Mus musculus Cyp2c66 – Cytochrome P450 2C66 [Q5GLZ0]

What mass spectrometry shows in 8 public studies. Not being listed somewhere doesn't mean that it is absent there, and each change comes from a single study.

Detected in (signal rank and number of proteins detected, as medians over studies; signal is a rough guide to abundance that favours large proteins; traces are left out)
  intestinal epithelial cells | rank 3600 of 7300 (1 study)
  intestine | rank 3000 of 4500 (3 studies, 690 to 4800)
  liver | rank 3900 of 6600 (3 studies, 2000 to 6700)

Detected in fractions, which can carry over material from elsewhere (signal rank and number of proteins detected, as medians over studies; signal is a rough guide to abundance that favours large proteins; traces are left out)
  intestinal organoids, mitochondria | rank 490 of 2700 (1 study)

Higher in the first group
  4 weeks vs 1 week of age — liver of C57BL/6J mice — 5.1× (n=10)